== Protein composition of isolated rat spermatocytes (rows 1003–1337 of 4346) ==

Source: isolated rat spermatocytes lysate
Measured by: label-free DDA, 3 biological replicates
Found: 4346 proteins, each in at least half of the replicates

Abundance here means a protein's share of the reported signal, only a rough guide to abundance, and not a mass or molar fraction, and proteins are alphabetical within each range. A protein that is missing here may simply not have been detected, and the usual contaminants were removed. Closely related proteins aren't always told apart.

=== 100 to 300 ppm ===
A0A0G2JZJ9 (Uncharacterized protein)
A0A0G2K613 (Uncharacterized protein)
Abcf2 (ATP-binding cassette subfamily F member 2)
Acbd6 (Acyl-CoA-binding domain-containing protein 6)
Aco1 (Aconitate hydratase)
Acp6 (Acid phosphatase 6, lysophosphatidic)
Actrt3 (Actin-related protein T3)
Agfg1 (Arf-GAP domain and FG repeat-containing protein 1)
Aif1 (Allograft inflammatory factor 1)
Aifm1 (Apoptosis-inducing factor 1, mitochondrial)
Akr7a3 (Aldo-keto reductase family 7 member A3)
Aldh7a1 (Alpha-aminoadipic semialdehyde dehydrogenase)
Aldoart2 (Fructose-bisphosphate aldolase)
Ampd2 (AMP deaminase 2)
Anapc1 (Anaphase promoting complex subunit 1 (Predicted))
Anp32b (Acidic leucine-rich nuclear phosphoprotein 32 family member B)
Ap2a2 (AP-2 complex subunit alpha-2)
Apmap (Adipocyte plasma membrane-associated protein)
Arf4 (ADP-ribosylation factor 4)
Arhgdia (Rho GDP-dissociation inhibitor 1)
Arih1 (Ariadne RBR E3 ubiquitin protein ligase 1)
Arih2 (Ariadne RBR E3 ubiquitin protein ligase 2)
Arl6 (ADP-ribosylation factor-like 6 (Predicted), isoform CRA_a)
Arpc4 (Actin-related protein 2/3 complex subunit 4)
Art3 (NAD(P)(+)--arginine ADP-ribosyltransferase)
Asl (Argininosuccinate lyase)
Aspscr1 (ASPSCR1, UBX domain-containing tether for SLC2A4)
Atp13a1 (Cation-transporting ATPase)
Atp5f1e (ATP synthase F(1) complex subunit epsilon, mitochondrial)
Atxn3 (Ataxin-3)
Bag5 (BAG family molecular chaperone regulator 5)
Bicd2 (BICD cargo adaptor 2)
Bpnt1 (3'(2'),5'-bisphosphate nucleotidase 1)
Cabyr (Calcium-binding tyrosine phosphorylation-regulated)
Cap2 (Adenylyl cyclase-associated protein 2)
Cars (Cysteinyl-tRNA synthetase)
Ccdc30 (Coiled-coil domain-containing 30)
Cdc20 (Cell division cycle protein 20 homolog)
Cdv3 (Protein CDV3 homolog)
Cenpv (Centromere protein V)
Ces1d (Carboxylic ester hydrolase)
Cfdp1 (Craniofacial development protein 1)
Chd4 (Chromodomain helicase DNA-binding protein 4)
Chdh (Choline dehydrogenase, mitochondrial)
Chmp3 (Charged multivesicular body protein 3)
Chmp4b (Charged multivesicular body protein 4B)
Clasp2 (CLIP-associating protein 2)
Clmn (Calmin)
Clpx (ATP-dependent clpX-like chaperone, mitochondrial)
Clta (Clathrin light chain)
Clu (Clusterin)
Cog3 (Component of oligomeric golgi complex 3)
Copg1 (Coatomer subunit gamma-1)
Crisp2 (Cysteine-rich secretory protein 2)
Crym (Ketimine reductase mu-crystallin)
Cyc1 (Cytochrome c-1)
Dctn6 (Dynactin 6 (Predicted), isoform CRA_b)
Dcx (Neuronal migration protein doublecortin)
Ddx19a (DEAD (Asp-Glu-Ala-Asp) box polypeptide 19a)
Ddx20 (DEAD-box helicase 20)
Dhfr (Dihydrofolate reductase)
Dnaaf5 (Dynein, axonemal, assembly factor 5)
Dnaja1 (DnaJ homolog subfamily A member 1)
Dnm3 (Dynamin-3)
Dpysl3 (Dihydropyrimidinase-related protein 3)
Dync2li1 (Cytoplasmic dynein 2 light intermediate chain 1)
Dynlt1 (Dynein light chain Tctex-type 1)
Eif2b2 (Translation initiation factor eIF-2B subunit beta)
Eif2b5 (Translation initiation factor eIF2B subunit epsilon)
Eif3i (Eukaryotic translation initiation factor 3 subunit I)
Eif4h (Eukaryotic translation initiation factor 4H)
Ero1b (Endoplasmic reticulum oxidoreductase 1 beta)
Espl1 (Extra spindle pole bodies-like 1, separase)
Etfb (Electron transfer flavoprotein subunit beta)
Faah (Fatty-acid amide hydrolase 1)
Fkbp1a (Peptidyl-prolyl cis-trans isomerase FKBP1A)
Fus (Fused in sarcoma RNA-binding protein)
Gda (Guanine deaminase)
Gdi1 (Rab GDP dissociation inhibitor alpha)
Gemin4 (Gem (nuclear organelle)-associated protein 4)
Ggct (Gamma-glutamyl cyclotransferase)
Gnpda1 (Glucosamine-6-phosphate isomerase)
Gsta1 (Glutathione S-transferase)
Gsto1 (Glutathione S-transferase omega 1)
Guk1 (Guanylate kinase)
Hbs1l (HBS1-like protein)
Hcfc1 (Host cell factor 1)
Hexa (Beta-hexosaminidase subunit alpha)
Hgs (Hepatocyte growth factor-regulated tyrosine kinase substrate)
Hibch (3-hydroxyisobutyryl-CoA hydrolase, mitochondrial)
Hk1 (Hexokinase-1)
Hoga1 (4-hydroxy-2-oxoglutarate aldolase 1)
Hook1 (Hook homolog 1 (Drosophila) (Predicted))
Hrsp12 (Ribonuclease UK114)
Hsd17b10 (3-hydroxyacyl-CoA dehydrogenase type-2)
Hspa14 (Heat shock 70 kDa protein 14)
Idi1 (Isopentenyl-diphosphate Delta-isomerase 1)
Ift52 (Intraflagellar transport 52)
Ift56 (Intraflagellar transport protein 56)
Ilf3 (Interleukin enhancer-binding factor 3)
Ints6 (Integrator complex subunit 6)
Ipo7 (Importin 7)
Ivd (Isovaleryl-CoA dehydrogenase, mitochondrial)
Izumo4 (IZUMO family member 4)
Katnal1 (Katanin p60 ATPase-containing subunit A-like 1)
Klc2 (Kinesin light chain 2)
Kntc1 (Kinetochore associated 1 (Predicted))
Lancl2 (LanC lantibiotic synthetase component C-like 2 (Bacterial))
Larp1 (La ribonucleoprotein domain family, member 1)
Lbr (Delta(14)-sterol reductase LBR)
Lgals1 (Galectin-1)
Limd2 (LIM domain-containing protein 2)
Lin9 (Lin-9 DREAM MuvB core complex component)
Lnpk (Limb and neural patterns)
LOC100909441 (Tubulin alpha chain)
LOC100911585 (Leucine rich repeat containing 23, isoform CRA_a)
LOC100912481 (RNA-binding protein EWS)
LOC102550841 (Sperm associated antigen 16)
Lpcat3 (Lysophospholipid acyltransferase 5)
Lrp1 (Prolow-density lipoprotein receptor-related protein 1)
Lrpap1 (Alpha-2-macroglobulin receptor-associated protein)
Lrrc40 (Leucine-rich repeat-containing 40)
Lrrc49 (Leucine-rich repeat-containing 49)
Mael (Maelstrom spermatogenic transposon silencer)
Man2c1 (Alpha-mannosidase)
Map1b (Microtubule-associated protein 1B)
Map1lc3b2 (Microtubule-associated protein 1 light chain 3 beta 2)
Mat2a (S-adenosylmethionine synthase)
Mcm2 (DNA helicase)
Mcm7 (DNA helicase)
Mdn1 (Midasin AAA ATPase 1)
Mgll (Monoglyceride lipase)
Mia3 (MIA family member 3, ER export factor)
Mon2 (MON2 homolog, regulator of endosome-to-Golgi-trafficking)
Mrpl12 (Mitochondrial ribosomal protein L12)
Mthfd1l (Methylenetetrahydrofolate dehydrogenase (NADP+-dependent) 1-like)
Mtmr9 (Myotubularin related protein 9)
Mvp (Major vault protein)
Myg1 (MYG1 exonuclease)
Naa25 (N-alpha-acetyltransferase 25, NatB auxiliary subunit)
Naxd (ATP-dependent (S)-NAD(P)H-hydrate dehydratase)
Ncapd2 (Condensin complex subunit 1)
Ncln (Nicalin)
ND5 (NADH-ubiquinone oxidoreductase chain 5)
Ndufa10 (NADH dehydrogenase [ubiquinone] 1 alpha subcomplex subunit 10, mitochondrial)
Ndufa5 (NADH dehydrogenase [ubiquinone] 1 alpha subcomplex subunit 5)
Ndufa8 (NADH dehydrogenase [ubiquinone] 1 alpha subcomplex subunit 8)
Ndufb5 (NADH dehydrogenase (Ubiquinone) 1 beta subcomplex, 5 (Predicted), isoform CRA_b)
Ndufb9 (NADH dehydrogenase (Ubiquinone) 1 beta subcomplex, 9)
Ndufs4 (NADH dehydrogenase [ubiquinone] iron-sulfur protein 4, mitochondrial)
Nectin2 (Nectin cell adhesion molecule 2)
Nme1 (Nucleoside diphosphate kinase A)
Nt5dc1 (5'-nucleotidase domain containing 1 (Predicted), isoform CRA_a)
Nt5e (5'-nucleotidase)
Nup155 (Nuclear pore complex protein Nup155)
Nup214 (Nucleoporin 214)
Nup35 (Nucleoporin NUP53)
Oard1 (O-acyl-ADP-ribose deacylase 1)
Oat (Ornithine aminotransferase, mitochondrial)
Ociad1 (OCIA domain-containing protein 1)
Osbp (Oxysterol-binding protein)
Otub1 (Ubiquitin thioesterase OTUB1)
Pacs2 (Phosphofurin acidic cluster sorting protein 2)
Pafah2 (Platelet-activating factor acetylhydrolase 2, cytoplasmic)
Paics (Bifunctional phosphoribosylaminoimidazole carboxylase/phosphoribosylaminoimidazole succinocarboxamide synthetase)
Pcbp3 (Poly(RC) binding protein 3)
Pcnp (PEST proteolytic signal-containing nuclear protein)
Pde6d (Phosphodiesterase 6D)
Pdk3 (Pdk3 protein)
Pfdn1 (Prefoldin 1 (Predicted))
Pfkm (ATP-dependent 6-phosphofructokinase)
Pfn3 (Profilin-3)
Pgam5 (Serine/threonine-protein phosphatase PGAM5, mitochondrial)
Pgk1 (Phosphoglycerate kinase 1)
Pgls (6-phosphogluconolactonase)
Pih1d1 (PIH1 domain-containing protein 1)
Pla2g6 (85/88 kDa calcium-independent phospholipase A2)
Pnkp (Polynucleotide kinase 3'-phosphatase)
Pnma1 (Paraneoplastic antigen Ma1 homolog)
Pold1 (DNA polymerase)
Prep (Prolyl endopeptidase)
Prkaca (Protein kinase, cAMP-dependent, catalytic, alpha)
Prkar2a (cAMP-dependent protein kinase type II-alpha regulatory subunit)
Prmt5 (Protein arginine N-methyltransferase 5)
Psap (Prosaposin)
Psmd5 (Proteasome (Prosome, macropain) 26S subunit, non-ATPase, 5 (Predicted), isoform CRA_a)
Psmf1 (Proteasome inhibitor PI31 subunit)
Pspc1 (Paraspeckle component 1)
Ptges3 (Ptges3 protein)
Ptpn1 (Tyrosine-protein phosphatase non-receptor type 1)
Ptpn23 (Tyrosine-protein phosphatase non-receptor type 23)
Pxn (Paxillin)
Pyroxd2 (Pyridine nucleotide-disulfide oxidoreductase domain-containing protein 2)
Rab21 (Ras-related protein Rab-21)
Rab5c (RAB5C, member RAS oncogene family)
Rabep2 (Rab GTPase-binding effector protein 2)
Rac1 (Ras-related C3 botulinum toxin substrate 1)
Rasa1 (Ras GTPase-activating protein 1)
Rexo2 (Oligoribonuclease, mitochondrial)
Rfx2 (DNA-binding protein RFX2)
Rhoa (RhoA)
Rhot1 (Ras homolog family member T1)
Rimbp3 (RIMS-binding protein 3)
Rnf123 (E3 ubiquitin-protein ligase RNF123)
Rpl23 (Large ribosomal subunit protein uL14)
Rpn2 (Dolichyl-diphosphooligosaccharide--protein glycosyltransferase subunit 2)
Rps10 (Small ribosomal subunit protein eS10)
Rps11 (Small ribosomal subunit protein uS17)
Rps8 (40S ribosomal protein S8)
Rtcb (RNA-splicing ligase RtcB homolog)
Sarnp (SAP domain-containing ribonucleoprotein)
Sart3 (Squamous cell carcinoma antigen recognized by T-cells 3)
Scml2 (Sex comb on midleg-like 2 (Drosophila))
Sdsl (Serine dehydratase-like)
Sec62 (Translocation protein SEC62)
Sel1l (Protein sel-1 homolog 1)
Sept14 (Septin 14)
Serpina5 (Serine (Or cysteine) peptidase inhibitor, clade A, member 5)
Set (Protein SET)
Sf3a1 (Splicing factor 3a, subunit 1)
Sf3b1 (Splicing factor 3b, subunit 1)
Sgta (Small glutamine-rich tetratricopeptide repeat-containing protein alpha)
Shmt2 (Serine hydroxymethyltransferase)
Slc16a1 (Monocarboxylate transporter 1)
Smc4 (Structural maintenance of chromosomes protein)
Smim26 (Small integral membrane protein 26)
Snx6 (Sorting nexin)
Spag1 (Sperm-associated antigen 1)
Spag16 (Spag16 protein)
Spats2 (Spermatogenesis-associated, serine-rich 2)
Spryd7 (SPRY domain-containing protein 7)
Srp54 (Signal recognition particle subunit SRP54)
Srpra (SRP receptor alpha subunit)
Srsf7 (RCG61762, isoform CRA_d)
Ssb (Lupus La protein homolog)
Sssca1 (Mammary tumor virus receptor 2, isoform CRA_a)
Suclg2 (Succinate--CoA ligase)
Sumo1 (Small ubiquitin-related modifier 1)
Syce1 (Synaptonemal complex central element protein 1)
Sycp2 (Synaptonemal complex protein 2)
Tardbp (RCG31562, isoform CRA_c)
Tcea1 (Transcription elongation factor A protein 1)
Tdrd5 (Tudor domain-containing protein 5)
Tekt2 (Tektin-2)
Tes (Testin)
Them4 (Acyl-coenzyme A thioesterase THEM4)
Thnsl1 (Threonine synthase-like 1)
Thrap3 (Thyroid hormone receptor-associated protein 3)
Timm13 (Mitochondrial import inner membrane translocase subunit Tim13)
Tm9sf4 (Transmembrane 9 superfamily member)
Tmem205 (RGD1563250 (Predicted), isoform CRA_a)
Tmem206 (Transmembrane protein 206)
Tmpo (Lamina-associated polypeptide 2, isoform beta)
Tomm40 (Mitochondrial import receptor subunit TOM40 homolog)
Tpp1 (Tripeptidyl peptidase I)
Tppp2 (Similar to chromosome 14 open reading frame 8 (Predicted))
Trappc12 (Trafficking protein particle complex 12)
Trim47 (Similar to Tripartite motif protein 47)
Trip13 (Pachytene checkpoint protein 2 homolog)
Tsn (Translin)
Tst (Thiosulfate sulfurtransferase)
Ttc37 (Tetratricopeptide repeat domain 37)
Txndc12 (Txndc12 protein)
Ubac2 (Phosphoglycerate dehydrogenase like 1)
Ube2d3 (Ubiquitin-conjugating enzyme E2 D3)
Ube3a (Ubiquitin protein ligase E3A)
Ubqln1 (Ubiquilin 1, isoform CRA_a)
Urb1 (URB1 ribosome biogenesis 1 homolog (S. cerevisiae))
Vapa (Vesicle-associated membrane protein-associated protein A)
Vapb (Vesicle-associated membrane protein-associated protein B)
Wdr1 (WD repeat-containing protein 1)
Wdr26 (WD repeat-containing protein 26)
Wdr5 (WD repeat-containing protein 5)
Xpo5 (Exportin 5)
Xpot (Exportin for tRNA)
Ykt6 (Synaptobrevin homolog YKT6)
Ywhag (14-3-3 protein gamma)
Zmynd10 (Zinc finger MYND domain-containing protein 10)
Zw10 (Centromere/kinetochore protein zw10 homolog)
Zyx (Zyxin)

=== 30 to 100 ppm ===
Ank1 (Ankyrin 1)
Ankfy1 (Ankyrin repeat and FYVE domain-containing 1)
Bspry (B-box and SPRY domain containing)
Cage1 (Cancer-associated gene 1 protein homolog)
Cct8l1 (Chaperonin-containing TCP1, subunit 8 (theta)-like 1)
Cdk1 (Cyclin-dependent kinase 1)
Clasp1 (Cytoplasmic linker-associated protein 1)
Comt (Catechol O-methyltransferase)
Coq9 (Ubiquinone biosynthesis protein COQ9, mitochondrial)
Dbil5 (Diazepam-binding inhibitor-like 5)
Dkkl1 (Dickkopf-like acrosomal protein 1)
Dot1l (Histone-lysine N-methyltransferase, H3 lysine-79 specific)
Dpysl5 (Dihydropyrimidinase-related protein 5)
Ech1 (Delta(3,5)-Delta(2,4)-dienoyl-CoA isomerase, mitochondrial)
Eef1e1 (Eukaryotic translation elongation factor 1 epsilon 1)
Efcab6 (EF-hand calcium-binding domain 6)
Eif2b1 (Translation initiation factor eIF-2B subunit alpha)
Eif3b (Eukaryotic translation initiation factor 3 subunit B)
Eif4a2 (Eukaryotic initiation factor 4A-II)
Eps15 (Epidermal growth factor receptor pathway substrate 15)
Erlec1 (Endoplasmic reticulum lectin 1)
Fkbp2 (Peptidylprolyl isomerase)
Fubp1 (Far upstream element-binding protein 1)
Ggnbp1 (Gametogenetin-binding protein 1)
Gtf2i (General transcription factor II-I)
Hcfc2 (Host cell factor 2)
Hist1h1c (Histone cluster 1 H1 family member c)
Ift46 (Intraflagellar transport protein 46 homolog)
Kif27 (Kinesin-like protein KIF27)
Lsm12 (LSM12 homolog)
Map2k2 (Dual specificity mitogen-activated protein kinase kinase 2)
Mfn1 (Mitofusin-1)
Mpp6 (Membrane palmitoylated protein 6)
Ncstn (Ncstn protein)
Ndufa4 (NADH:ubiquinone oxidoreductase subunit A4)
Nup153 (Nuclear pore complex protein Nup153)
Pcyt2 (Ethanolamine-phosphate cytidylyltransferase)
Pdxdc1 (Pdxdc1 protein)
Pkm (Pyruvate kinase PKM)
Psmg3 (Proteasome assembly chaperone 3)
Ptma (Prothymosin alpha)
Rae1 (mRNA export factor)
Ranbp1 (RAN-binding protein 1)
Rbks (Ribokinase)
RGD1311575 (Capping protein inhibiting regulator of actin dynamics)
Rps7 (RCG62292, isoform CRA_a)
Sf3b2 (Splicing factor 3b, subunit 2)
Skiv2l (Ski2-like RNA helicase)
Smcp (Sperm mitochondrial-associated cysteine-rich protein)
Stk39 (STE20/SPS1-related proline-alanine-rich protein kinase)
Sumo2 (Small ubiquitin-related modifier)
Taf9 (Transcription initiation factor TFIID subunit 9)
Tuba3a (Tubulin alpha-3 chain)
Txnl1 (Thioredoxin-like protein 1)
Uba5 (Ubiquitin-like modifier-activating enzyme 5)